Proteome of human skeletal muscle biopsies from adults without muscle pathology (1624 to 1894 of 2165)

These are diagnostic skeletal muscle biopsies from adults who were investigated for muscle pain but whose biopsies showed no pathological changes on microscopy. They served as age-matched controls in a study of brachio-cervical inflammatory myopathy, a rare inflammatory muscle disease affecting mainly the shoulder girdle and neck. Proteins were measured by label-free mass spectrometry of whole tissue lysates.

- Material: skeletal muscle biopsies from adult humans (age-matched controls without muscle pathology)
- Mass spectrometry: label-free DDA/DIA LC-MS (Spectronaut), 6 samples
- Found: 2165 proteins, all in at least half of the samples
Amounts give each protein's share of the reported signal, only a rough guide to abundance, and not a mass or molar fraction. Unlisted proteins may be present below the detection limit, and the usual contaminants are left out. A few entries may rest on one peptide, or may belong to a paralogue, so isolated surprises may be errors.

| gene | accession | protein name | abundance (ppm) | found in |
| --- | --- | --- | --- | --- |
| COX7A2L | O14548 | Cytochrome c oxidase subunit 7A2-like, mitochondrial | 4.8 | 6/6 |
| TKT | P29401 | Transketolase | 4.8 | 6/6 |
| EIF3M | Q7L2H7 | Eukaryotic translation initiation factor 3 subunit M | 4.8 | 6/6 |
| NOS1 | P29475 | Nitric oxide synthase 1 | 4.8 | 6/6 |
| HIKESHI | Q53FT3 | Protein Hikeshi | 4.8 | 6/6 |
| PSMC4 | P43686 | 26S proteasome regulatory subunit 6B | 4.8 | 6/6 |
| TBC1D17 | Q9HA65 | TBC1 domain family member 17 | 4.8 | 6/6 |
| C6orf136 | Q5SQH8 | Uncharacterized protein C6orf136 | 4.8 | 6/6 |
| PTPN11 | Q06124 | Tyrosine-protein phosphatase non-receptor type 11 | 4.8 | 5/6 |
| NAE1 | Q13564 | NEDD8-activating enzyme E1 regulatory subunit | 4.7 | 6/6 |
| PTGR1 | Q14914 | Prostaglandin reductase 1 | 4.7 | 6/6 |
| FDPS | P14324 | Farnesyl pyrophosphate synthase | 4.7 | 5/6 |
| TFG | Q92734 | Protein TFG | 4.7 | 3/6 |
| RPN2 | P04844 | Dolichyl-diphosphooligosaccharide--protein glycosyltransferase subunit 2 | 4.7 | 6/6 |
| HSDL1 | Q3SXM5 | Inactive hydroxysteroid dehydrogenase-like protein 1 | 4.7 | 6/6 |
| SH3BGRL | O75368 | Adapter SH3BGRL | 4.7 | 6/6 |
| RDH14 | Q9HBH5 | Retinol dehydrogenase 14 | 4.7 | 6/6 |
| RUVBL1 | Q9Y265 | RuvB-like 1 | 4.7 | 6/6 |
| PSMD9 | O00233 | 26S proteasome non-ATPase regulatory subunit 9 | 4.7 | 3/6 |
| PIN4 | Q9Y237 | Peptidyl-prolyl cis-trans isomerase NIMA-interacting 4 | 4.7 | 6/6 |
| PDCD6 | O75340 | Programmed cell death protein 6 | 4.6 | 5/6 |
| NME1 | P15531 | Nucleoside diphosphate kinase A | 4.6 | 6/6 |
| DHX9 | Q08211 | ATP-dependent RNA helicase A | 4.6 | 6/6 |
| HNRNPL | P14866 | Heterogeneous nuclear ribonucleoprotein L | 4.6 | 6/6 |
| SND1 | Q7KZF4 | Staphylococcal nuclease domain-containing protein 1 | 4.6 | 5/6 |
| GALM | Q96C23 | Galactose mutarotase | 4.6 | 6/6 |
| SARS2 | Q9NP81 | Serine--tRNA ligase, mitochondrial | 4.6 | 6/6 |
| ERAP1 | Q9NZ08 | Endoplasmic reticulum aminopeptidase 1 | 4.6 | 6/6 |
| CENPV | Q7Z7K6 | Centromere protein V | 4.6 | 5/6 |
| HMOX1 | P09601 | Heme oxygenase 1 | 4.6 | 6/6 |
| RASA4B/RASA4 | C9J798 | Ras GTPase-activating protein 4B | 4.6 | 6/6 |
| MAPRE1 | Q15691 | Microtubule-associated protein RP/EB family member 1 | 4.6 | 6/6 |
| C9 | P02748 | Complement component C9 | 4.5 | 6/6 |
| TIMM50 | Q3ZCQ8 | Mitochondrial import inner membrane translocase subunit TIM50 | 4.5 | 6/6 |
| YARS1 | P54577 | Tyrosine--tRNA ligase, cytoplasmic | 4.5 | 5/6 |
| AGRN | O00468 | Agrin | 4.5 | 5/6 |
| MAPRE3 | Q9UPY8 | Microtubule-associated protein RP/EB family member 3 | 4.5 | 6/6 |
| PSMC6 | P62333 | 26S proteasome regulatory subunit 10B | 4.5 | 6/6 |
| FMOD | Q06828 | Fibromodulin | 4.5 | 4/6 |
| CHMP1A | Q9HD42 | Charged multivesicular body protein 1a | 4.5 | 6/6 |
| DDX6 | P26196 | Probable ATP-dependent RNA helicase DDX6 | 4.5 | 6/6 |
| MCCC2 | Q9HCC0 | Methylcrotonoyl-CoA carboxylase beta chain, mitochondrial | 4.5 | 6/6 |
| RPIA | P49247 | Ribose-5-phosphate isomerase | 4.5 | 6/6 |
| RTRAF | Q9Y224 | RNA transcription, translation and transport factor protein | 4.5 | 6/6 |
| EIF3E | P60228 | Eukaryotic translation initiation factor 3 subunit E | 4.5 | 6/6 |
| LMOD1 | P29536 | Leiomodin-1 | 4.5 | 6/6 |
| MSI2 | Q96DH6 | RNA-binding protein Musashi homolog 2 | 4.5 | 6/6 |
| TOM1 | O60784 | Target of Myb1 membrane trafficking protein | 4.4 | 6/6 |
| PPIL3 | Q9H2H8 | Peptidyl-prolyl cis-trans isomerase-like 3 | 4.4 | 6/6 |
| APOM | O95445 | Apolipoprotein M | 4.4 | 5/6 |
| F13A1 | P00488 | Coagulation factor XIII A chain | 4.4 | 6/6 |
| TPR | P12270 | Nucleoprotein TPR | 4.4 | 6/6 |
| AP2A1 | O95782 | AP-2 complex subunit alpha-1 | 4.4 | 6/6 |
| ILF3 | Q12906 | Interleukin enhancer-binding factor 3 | 4.4 | 6/6 |
| RAB12 | Q6IQ22 | Ras-related protein Rab-12 | 4.4 | 6/6 |
| AIMP1 | Q12904 | Aminoacyl tRNA synthase complex-interacting multifunctional protein 1 | 4.4 | 6/6 |
| FN1 | P02751 | Fibronectin | 4.4 | 6/6 |
| BPNT1 | O95861 | 3'(2'),5'-bisphosphate nucleotidase 1 | 4.4 | 6/6 |
| SNX12 | Q9UMY4 | Sorting nexin-12 | 4.4 | 6/6 |
| RCSD1 | Q6JBY9 | CapZ-interacting protein | 4.4 | 6/6 |
| DYNLRB1 | Q9NP97 | Dynein light chain roadblock-type 1 | 4.4 | 4/6 |
| CSNK2A1/CSNK2A3 | P68400 | Casein kinase II subunit alpha | 4.3 | 6/6 |
| NDUFAF3 | Q9BU61 | NADH dehydrogenase [ubiquinone] 1 alpha subcomplex assembly factor 3 | 4.3 | 6/6 |
| PPP2R5D | Q14738 | Serine/threonine-protein phosphatase 2A 56 kDa regulatory subunit delta isoform | 4.3 | 6/6 |
| COPB2 | P35606 | Coatomer subunit beta' | 4.3 | 6/6 |
| MRPS23 | Q9Y3D9 | Small ribosomal subunit protein mS23 | 4.3 | 6/6 |
| PCCB | P05166 | Propionyl-CoA carboxylase beta chain, mitochondrial | 4.3 | 6/6 |
| VAT1 | Q99536 | Synaptic vesicle membrane protein VAT-1 homolog | 4.3 | 6/6 |
| EIF2B5 | Q13144 | Translation initiation factor eIF2B subunit epsilon | 4.3 | 5/6 |
| UCHL5 | Q9Y5K5 | Ubiquitin carboxyl-terminal hydrolase isozyme L5 | 4.3 | 6/6 |
| ASPA | P45381 | Aspartoacylase | 4.3 | 5/6 |
| P0DOX2 | P0DOX2 | Immunoglobulin alpha-2 heavy chain | 4.3 | 3/6 |
| TOM1L2 | Q6ZVM7 | TOM1-like protein 2 | 4.3 | 6/6 |
| GMPPB | Q9Y5P6 | Mannose-1-phosphate guanylyltransferase catalytic subunit beta | 4.2 | 4/6 |
| MTX1 | Q13505 | Metaxin-1 | 4.2 | 6/6 |
| ERH | P84090 | Enhancer of rudimentary homolog | 4.2 | 6/6 |
| CLU | P10909 | Clusterin | 4.2 | 6/6 |
| TMED2 | Q15363 | Transmembrane emp24 domain-containing protein 2 | 4.2 | 6/6 |
| PPP1R14C | Q8TAE6 | Protein phosphatase 1 regulatory subunit 14C | 4.2 | 4/6 |
| RAB5C | P51148 | Ras-related protein Rab-5C | 4.2 | 6/6 |
| ATP6V1G1 | O75348 | V-type proton ATPase subunit G 1 | 4.2 | 6/6 |
| ELN | P15502 | Elastin | 4.2 | 6/6 |
| SYNC | Q9H7C4 | Syncoilin | 4.2 | 6/6 |
| AQP1 | P29972 | Aquaporin-1 | 4.2 | 6/6 |
| USP24 | Q9UPU5 | Ubiquitin carboxyl-terminal hydrolase 24 | 4.2 | 6/6 |
| PFKFB1 | P16118 | 6-phosphofructo-2-kinase/fructose-2,6-bisphosphatase 1 | 4.2 | 6/6 |
| ASAH1 | Q13510 | Acid ceramidase | 4.1 | 6/6 |
| IST1 | P53990 | IST1 homolog | 4.1 | 5/6 |
| HNRNPH2 | P55795 | Heterogeneous nuclear ribonucleoprotein H2 | 4.1 | 6/6 |
| COPG1 | Q9Y678 | Coatomer subunit gamma-1 | 4.1 | 3/6 |
| DNAJB2 | P25686 | DnaJ homolog subfamily B member 2 | 4.1 | 6/6 |
| PIP4K2A | P48426 | Phosphatidylinositol 5-phosphate 4-kinase type-2 alpha | 4.1 | 6/6 |
| SAR1A | Q9NR31 | Small COPII coat GTPase SAR1A | 4.1 | 6/6 |
| COL14A1 | Q05707 | Collagen alpha-1(XIV) chain | 4.1 | 6/6 |
| TARDBP | Q13148 | TAR DNA-binding protein 43 | 4.1 | 6/6 |
| CNPY2 | Q9Y2B0 | Protein canopy homolog 2 | 4.1 | 6/6 |
| HRG | P04196 | Histidine-rich glycoprotein | 4.1 | 6/6 |
| DIP2A/DIP2C | Q14689 | Disco-interacting protein 2 homolog A | 4.1 | 4/6 |
| HLA-C | P10321 | HLA class I histocompatibility antigen, C alpha chain | 4.1 | 3/6 |
| COL8A1 | P27658 | Collagen alpha-1(VIII) chain | 4.1 | 3/6 |
| IDI1 | Q13907 | Isopentenyl-diphosphate Delta-isomerase 1 | 4.1 | 6/6 |
| H6PD | O95479 | GDH/6PGL endoplasmic bifunctional protein | 4.1 | 6/6 |
| ARPC3 | O15145 | Actin-related protein 2/3 complex subunit 3 | 4 | 6/6 |
| TMED9 | Q9BVK6 | Transmembrane emp24 domain-containing protein 9 | 4 | 6/6 |
| FAM98A | Q8NCA5 | Protein FAM98A | 4 | 6/6 |
| IPO7 | O95373 | Importin-7 | 4 | 6/6 |
| TBCB | Q99426 | Tubulin-folding cofactor B | 4 | 6/6 |
| ATAD1 | Q8NBU5 | Outer mitochondrial transmembrane helix translocase | 4 | 6/6 |
| COPS7A | Q9UBW8 | COP9 signalosome complex subunit 7a | 4 | 6/6 |
| SNCA | P37840 | Alpha-synuclein | 4 | 6/6 |
| PSMB7 | Q99436 | Proteasome subunit beta type-7 | 4 | 6/6 |
| ATL2 | Q8NHH9 | Atlastin-2 | 4 | 6/6 |
| AP1B1 | Q10567 | AP-1 complex subunit beta-1 | 4 | 6/6 |
| BST2 | Q10589 | Bone marrow stromal antigen 2 | 4 | 6/6 |
| EHD1 | Q9H4M9 | EH domain-containing protein 1 | 4 | 6/6 |
| HARS1/HARS2 | P12081 | Histidine--tRNA ligase, cytoplasmic | 3.9 | 6/6 |
| DNAJB6 | O75190 | DnaJ homolog subfamily B member 6 | 3.9 | 6/6 |
| COPA | P53621 | Coatomer subunit alpha | 3.9 | 3/6 |
| SCFD1 | Q8WVM8 | Sec1 family domain-containing protein 1 | 3.9 | 6/6 |
| ILF2 | Q12905 | Interleukin enhancer-binding factor 2 | 3.9 | 6/6 |
| SLC41A3 | Q96GZ6 | Solute carrier family 41 member 3 | 3.9 | 6/6 |
| APEX1 | P27695 | DNA repair nuclease/redox regulator APEX1 | 3.9 | 6/6 |
| RTN4IP1 | Q8WWV3 | NAD(P)H oxidoreductase RTN4IP1, mitochondrial | 3.9 | 6/6 |
| ANXA4 | P09525 | Annexin A4 | 3.9 | 6/6 |
| DNAJC19 | Q96DA6 | Mitochondrial import inner membrane translocase subunit TIM14 | 3.9 | 6/6 |
| METAP2 | P50579 | Methionine aminopeptidase 2 | 3.9 | 6/6 |
| G3BP1 | Q13283 | Ras GTPase-activating protein-binding protein 1 | 3.9 | 6/6 |
| TSN | Q15631 | Translin | 3.8 | 6/6 |
| HDGFL2/HDGFL3 | Q7Z4V5 | Hepatoma-derived growth factor-related protein 2 | 3.8 | 5/6 |
| DBNL | Q9UJU6 | Drebrin-like protein | 3.8 | 4/6 |
| AUH | Q13825 | Methylglutaconyl-CoA hydratase, mitochondrial | 3.8 | 6/6 |
| HLA-DRA | P01903 | HLA class II histocompatibility antigen, DR alpha chain | 3.8 | 4/6 |
| APOB | P04114 | Apolipoprotein B-100 | 3.8 | 6/6 |
| GCN1 | Q92616 | Stalled ribosome sensor GCN1 | 3.8 | 5/6 |
| PPP6C | O00743 | Serine/threonine-protein phosphatase 6 catalytic subunit | 3.8 | 6/6 |
| MRPS5 | P82675 | Small ribosomal subunit protein uS5m | 3.8 | 5/6 |
| DYNC1I2 | Q13409 | Cytoplasmic dynein 1 intermediate chain 2 | 3.8 | 6/6 |
| SEC24C | P53992 | Protein transport protein Sec24C | 3.8 | 6/6 |
| SFPQ | P23246 | Splicing factor, proline- and glutamine-rich | 3.7 | 6/6 |
| USP13 | Q92995 | Ubiquitin carboxyl-terminal hydrolase 13 | 3.7 | 6/6 |
| TARS1 | P26639 | Threonine--tRNA ligase 1, cytoplasmic | 3.7 | 5/6 |
| SLC2A4 | P14672 | Solute carrier family 2, facilitated glucose transporter member 4 | 3.7 | 6/6 |
| CBX1 | P83916 | Chromobox protein homolog 1 | 3.7 | 5/6 |
| KCTD12 | Q96CX2 | BTB/POZ domain-containing protein KCTD12 | 3.7 | 6/6 |
| MRPL44 | Q9H9J2 | Large ribosomal subunit protein mL44 | 3.7 | 6/6 |
| TMLHE | Q9NVH6 | Trimethyllysine dioxygenase, mitochondrial | 3.7 | 5/6 |
| SARNP | P82979 | SAP domain-containing ribonucleoprotein | 3.7 | 6/6 |
| UBQLN1 | Q9UMX0 | Ubiquilin-1 | 3.7 | 6/6 |
| VWF | P04275 | von Willebrand factor | 3.7 | 6/6 |
| FTL | P02792 | Ferritin light chain | 3.7 | 4/6 |
| MRPL38 | Q96DV4 | Large ribosomal subunit protein mL38 | 3.6 | 6/6 |
| DARS2 | Q6PI48 | Aspartate--tRNA ligase, mitochondrial | 3.6 | 4/6 |
| U2AF2 | P26368 | Splicing factor U2AF 65 kDa subunit | 3.6 | 6/6 |
| VCAN | P13611 | Versican core protein | 3.6 | 3/6 |
| PMPCA | Q10713 | Mitochondrial-processing peptidase subunit alpha | 3.6 | 5/6 |
| HSPBP1 | Q9NZL4 | Hsp70-binding protein 1 | 3.6 | 5/6 |
| EIF4A3 | P38919 | Eukaryotic initiation factor 4A-III | 3.6 | 6/6 |
| SLC25A42 | Q86VD7 | Mitochondrial coenzyme A transporter SLC25A42 | 3.6 | 6/6 |
| IARS1 | P41252 | Isoleucine--tRNA ligase, cytoplasmic | 3.6 | 6/6 |
| PPM1B | O75688 | Protein phosphatase 1B | 3.5 | 6/6 |
| CUL2 | Q13617 | Cullin-2 | 3.5 | 6/6 |
| NUBP1 | P53384 | Cytosolic Fe-S cluster assembly factor NUBP1 | 3.5 | 6/6 |
| RARS1 | P54136 | Arginine--tRNA ligase, cytoplasmic | 3.5 | 6/6 |
| GNA11 | P29992 | Guanine nucleotide-binding protein subunit alpha-11 | 3.5 | 6/6 |
| FXN | Q16595 | Frataxin, mitochondrial | 3.5 | 5/6 |
| PCCA | P05165 | Propionyl-CoA carboxylase alpha chain, mitochondrial | 3.4 | 6/6 |
| IGHV3-7 | P01780 | Immunoglobulin heavy variable 3-7 | 3.4 | 3/6 |
| H3C15 | Q71DI3 | Histone H3.2 | 3.4 | 6/6 |
| MLYCD | O95822 | Malonyl-CoA decarboxylase, mitochondrial | 3.4 | 6/6 |
| NMT1 | P30419 | Glycylpeptide N-tetradecanoyltransferase 1 | 3.4 | 6/6 |
| XDH | P47989 | Xanthine dehydrogenase/oxidase | 3.4 | 5/6 |
| PHGDH | O43175 | D-3-phosphoglycerate dehydrogenase | 3.4 | 5/6 |
| PRPSAP2 | O60256 | Phosphoribosyl pyrophosphate synthase-associated protein 2 | 3.4 | 6/6 |
| S100A11 | P31949 | Protein S100-A11 | 3.4 | 6/6 |
| AQP4 | P55087 | Aquaporin-4 | 3.4 | 6/6 |
| COMTD1 | Q86VU5 | Catechol O-methyltransferase domain-containing protein 1 | 3.3 | 6/6 |
| MAIP1 | Q8WWC4 | m-AAA protease-interacting protein 1, mitochondrial | 3.3 | 6/6 |
| SUN1 | O94901 | SUN domain-containing protein 1 | 3.3 | 6/6 |
| EIF4A1 | P60842 | Eukaryotic initiation factor 4A-I | 3.3 | 6/6 |
| SERPIND1 | P05546 | Heparin cofactor 2 | 3.3 | 6/6 |
| BAG2 | O95816 | BAG family molecular chaperone regulator 2 | 3.3 | 6/6 |
| PITRM1 | Q5JRX3 | Presequence protease, mitochondrial | 3.3 | 6/6 |
| PVALB | P20472 | Parvalbumin alpha | 3.3 | 4/6 |
| ASB2 | Q96Q27 | Ankyrin repeat and SOCS box protein 2 | 3.3 | 6/6 |
| RNF170 | Q96K19 | E3 ubiquitin-protein ligase RNF170 | 3.3 | 6/6 |
| HPCAL1/NCALD/HPCA | P37235 | Hippocalcin-like protein 1 | 3.2 | 6/6 |
| MATR3 | P43243 | Matrin-3 | 3.2 | 6/6 |
| NDUFAF4 | Q9P032 | NADH dehydrogenase [ubiquinone] 1 alpha subcomplex assembly factor 4 | 3.2 | 6/6 |
| TUBB6 | Q9BUF5 | Tubulin beta-6 chain | 3.2 | 6/6 |
| PNP | P00491 | Purine nucleoside phosphorylase | 3.2 | 6/6 |
| GPX7 | Q96SL4 | Glutathione peroxidase 7 | 3.2 | 5/6 |
| PRKAG3 | Q9UGI9 | 5'-AMP-activated protein kinase subunit gamma-3 | 3.2 | 5/6 |
| C6 | P13671 | Complement component C6 | 3.2 | 3/6 |
| PELO | Q9BRX2 | Protein pelota homolog | 3.2 | 6/6 |
| CSK | P41240 | Tyrosine-protein kinase CSK | 3.2 | 5/6 |
| MRPS22 | P82650 | Small ribosomal subunit protein mS22 | 3.2 | 4/6 |
| EMC2 | Q15006 | ER membrane protein complex subunit 2 | 3.2 | 6/6 |
| PLEKHF1 | Q96S99 | Pleckstrin homology domain-containing family F member 1 | 3.2 | 5/6 |
| OSBPL1A | Q9BXW6 | Oxysterol-binding protein-related protein 1 | 3.1 | 6/6 |
| ABHD11 | Q8NFV4 | sn-1-specific diacylglycerol lipase ABHD11 | 3.1 | 6/6 |
| CDIPT | O14735 | CDP-diacylglycerol--inositol 3-phosphatidyltransferase | 3.1 | 6/6 |
| PRKRA | O75569 | Interferon-inducible double-stranded RNA-dependent protein kinase activator A | 3.1 | 6/6 |
| PPP5C | P53041 | Serine/threonine-protein phosphatase 5 | 3.1 | 6/6 |
| CCDC124 | Q96CT7 | Coiled-coil domain-containing protein 124 | 3.1 | 5/6 |
| AGO2 | Q9UKV8 | Protein argonaute-2 | 3.1 | 4/6 |
| EIF2A | Q9BY44 | Eukaryotic translation initiation factor 2A | 3.1 | 6/6 |
| GFM1 | Q96RP9 | Elongation factor G, mitochondrial | 3.1 | 6/6 |
| RER1 | O15258 | Protein RER1 | 3.1 | 6/6 |
| SLC25A46 | Q96AG3 | Mitochondrial outer membrane protein SLC25A46 | 3.1 | 5/6 |
| ITIH2 | P19823 | Inter-alpha-trypsin inhibitor heavy chain H2 | 3.1 | 6/6 |
| HIGD2A | Q9BW72 | HIG1 domain family member 2A, mitochondrial | 3.1 | 6/6 |
| EEF1E1 | O43324 | Eukaryotic translation elongation factor 1 epsilon-1 | 3.1 | 6/6 |
| LPIN1 | Q14693 | Phosphatidate phosphatase LPIN1 | 3.1 | 4/6 |
| RRAS | P10301 | Ras-related protein R-Ras | 3 | 6/6 |
| PTRH2 | Q9Y3E5 | Peptidyl-tRNA hydrolase 2, mitochondrial | 3 | 6/6 |
| COMMD10 | Q9Y6G5 | COMM domain-containing protein 10 | 3 | 6/6 |
| STAT3 | P40763 | Signal transducer and activator of transcription 3 | 3 | 6/6 |
| HNRNPAB | Q99729 | Heterogeneous nuclear ribonucleoprotein A/B | 3 | 6/6 |
| DNM3 | Q9UQ16 | Dynamin-3 | 3 | 6/6 |
| SERPINF2 | P08697 | Alpha-2-antiplasmin | 3 | 6/6 |
| NDUFAF7 | Q7L592 | Protein arginine methyltransferase NDUFAF7, mitochondrial | 3 | 6/6 |
| U2AF1 | Q01081 | Splicing factor U2AF 35 kDa subunit | 3 | 6/6 |
| DRG1 | Q9Y295 | Developmentally-regulated GTP-binding protein 1 | 3 | 6/6 |
| ACSL3 | O95573 | Fatty acid CoA ligase Acsl3 | 3 | 6/6 |
| BABAM2 | Q9NXR7 | BRISC and BRCA1-A complex member 2 | 2.9 | 6/6 |
| PLG | P00747 | Plasminogen | 2.9 | 5/6 |
| SNRPGP15/SNRPG | A8MWD9 | Putative small nuclear ribonucleoprotein G-like protein 15 | 2.9 | 4/6 |
| OPTN | Q96CV9 | Optineurin | 2.9 | 6/6 |
| TKFC | Q3LXA3 | Triokinase/FMN cyclase | 2.9 | 6/6 |
| ABHD16A | O95870 | Phosphatidylserine lipase ABHD16A | 2.9 | 5/6 |
| DUSP29 | Q68J44 | Dual specificity phosphatase 29 | 2.9 | 6/6 |
| DCAF6 | Q58WW2 | DDB1- and CUL4-associated factor 6 | 2.9 | 6/6 |
| HEBP1 | Q9NRV9 | Heme-binding protein 1 | 2.9 | 6/6 |
| CORO1A | P31146 | Coronin-1A | 2.9 | 4/6 |
| PBDC1 | Q9BVG4 | Protein PBDC1 | 2.9 | 6/6 |
| TMED7 | Q9Y3B3 | Transmembrane emp24 domain-containing protein 7 | 2.9 | 6/6 |
| RO60 | P10155 | RNA-binding protein RO60 | 2.8 | 6/6 |
| ROCK2 | O75116 | Rho-associated protein kinase 2 | 2.8 | 6/6 |
| MRPL49 | Q13405 | Large ribosomal subunit protein mL49 | 2.8 | 6/6 |
| LEMD2 | Q8NC56 | LEM domain-containing protein 2 | 2.8 | 6/6 |
| TXNDC5 | Q8NBS9 | Thioredoxin domain-containing protein 5 | 2.8 | 6/6 |
| PSPC1 | Q8WXF1 | Paraspeckle component 1 | 2.8 | 5/6 |
| UBA3 | Q8TBC4 | NEDD8-activating enzyme E1 catalytic subunit | 2.8 | 6/6 |
| UGGT1 | Q9NYU2 | UDP-glucose:glycoprotein glucosyltransferase 1 | 2.8 | 6/6 |
| GALK1 | P51570 | Galactokinase | 2.8 | 6/6 |
| HMGCL | P35914 | Hydroxymethylglutaryl-CoA lyase, mitochondrial | 2.8 | 6/6 |
| MOB1A | Q9H8S9 | MOB kinase activator 1A | 2.8 | 6/6 |
| H2AC20/H2AC18 | Q16777 | Histone H2A type 2-C | 2.8 | 6/6 |
| ILVBL | A1L0T0 | 2-hydroxyacyl-CoA lyase 2 | 2.8 | 6/6 |
| AKR1C2 | P52895 | Aldo-keto reductase family 1 member C2 | 2.8 | 4/6 |
| DYNC1LI1 | Q9Y6G9 | Cytoplasmic dynein 1 light intermediate chain 1 | 2.8 | 6/6 |
| DDX17 | Q92841 | Probable ATP-dependent RNA helicase DDX17 | 2.8 | 6/6 |
| TIMM13 | Q9Y5L4 | Mitochondrial import inner membrane translocase subunit Tim13 | 2.8 | 5/6 |
| COPZ1 | P61923 | Coatomer subunit zeta-1 | 2.8 | 6/6 |
| DBT | P11182 | Lipoamide acyltransferase component of branched-chain alpha-keto acid dehydrogenase complex, mitochondrial | 2.8 | 6/6 |
| PTBP1 | P26599 | Polypyrimidine tract-binding protein 1 | 2.8 | 6/6 |
| CLIC4 | Q9Y696 | Chloride intracellular channel protein 4 | 2.8 | 6/6 |
| BCS1L | Q9Y276 | Mitochondrial chaperone BCS1 | 2.8 | 6/6 |
| TIPRL | O75663 | TIP41-like protein | 2.7 | 5/6 |
| LARS1 | Q9P2J5 | Leucine--tRNA ligase, cytoplasmic | 2.7 | 6/6 |
| LYPLA2 | O95372 | Acyl-protein thioesterase 2 | 2.7 | 4/6 |
| TOR1AIP1 | Q5JTV8 | Torsin-1A-interacting protein 1 | 2.7 | 6/6 |
| SKIC8 | Q9GZS3 | Superkiller complex protein 8 | 2.7 | 6/6 |
| SSR4 | P51571 | Translocon-associated protein subunit delta | 2.7 | 3/6 |
| NFS1 | Q9Y697 | Cysteine desulfurase | 2.7 | 4/6 |
| ITPA | Q9BY32 | Inosine triphosphate pyrophosphatase | 2.7 | 6/6 |
| MAT2B | Q9NZL9 | Methionine adenosyltransferase 2 subunit beta | 2.7 | 6/6 |
| CD38 | P28907 | ADP-ribosyl cyclase/cyclic ADP-ribose hydrolase 1 | 2.7 | 4/6 |
| FLII | Q13045 | Protein flightless-1 homolog | 2.7 | 6/6 |
| PRKACB | P22694 | cAMP-dependent protein kinase catalytic subunit beta | 2.7 | 6/6 |
| PPP1R2 | P41236 | Protein phosphatase inhibitor 2 | 2.7 | 6/6 |